**hsp-25 (SHSP domain-containing protein), Caenorhabditis elegans**

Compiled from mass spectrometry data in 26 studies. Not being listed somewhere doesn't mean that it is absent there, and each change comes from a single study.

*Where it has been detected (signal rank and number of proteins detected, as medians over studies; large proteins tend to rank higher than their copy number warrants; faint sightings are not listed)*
• whole organism; no. 390 of 3800 (7 studies, 59 to 1200)
• whole worm; no. 350 of 1400 (1 study)
• whole body; no. 770 of 4900 (6 studies, 480 to 890)
• whole animal; no. 960 of 4700 (4 studies, 770 to 2900)
• L4 larva; no. 590 of 1700 (1 study)
• adult worm; no. 700 of 2100 (1 study)
• dauer larva; no. 970 of 3100 (1 study)
• gonad; no. 1300 of 2500 (1 study)
• intestine; no. 1200 of 2100 (1 study)
• young adult; no. 1900 of 5200 (2 studies, 520 to 3400)
• larva; no. 2100 of 3300 (1 study)

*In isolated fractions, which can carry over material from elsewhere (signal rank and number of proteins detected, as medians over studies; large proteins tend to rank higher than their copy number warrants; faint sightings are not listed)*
• whole-animal lysate, soluble fraction; no. 490 of 4000 (1 study)
• whole animal, insoluble fraction; no. 810 of 3900 (1 study)

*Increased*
• single whole adult Caenorhabditis elegans worms; adult day 10 vs adult day 1: 2.3× (n=10)
• single whole adult Caenorhabditis elegans worms; adult day 5 vs adult day 1: 2.1× (n=11)
• whole adult C. elegans worms; daf-2(e1370) vs wild type, both at day 15 of adulthood: 2.2× (n=4)
• whole adult Caenorhabditis elegans worms fed E. coli HT115; adult day 12 vs adult day 2, both control RNAi: 1.6× (n=5)
• whole day 5 adult Caenorhabditis elegans worms; rpn-6 RNAi vs empty vector RNAi: 1.6× (n=3)

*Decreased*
• whole daf-2(e1370) mutant Caenorhabditis elegans larvae; L3 larvae (exiting dauer) vs dauer larvae: 8.6× (n=3)

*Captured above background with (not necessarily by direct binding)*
• antiserum co-immunoprecipitations from lysate of mixed-stage Caenorhabditis elegans worms; Hsp16.2 pull-down vs pre-immune serum control, at 20 °C: 5× (n=3)
• antiserum co-immunoprecipitations from lysate of mixed-stage Caenorhabditis elegans worms; Hsp16.2 pull-down vs pre-immune serum control, at 37 °C: 4.7× (n=3)
• TurboID proximity-labelling pull-downs from adult Caenorhabditis elegans; TurboID::PRG-1 pull-down vs TurboID::PIE-1 3'UTR control: 3.9× (n=3)

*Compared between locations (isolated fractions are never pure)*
• Caenorhabditis elegans; gonad vs intestine, tissue pooled from five worms: 3× lower (n=4)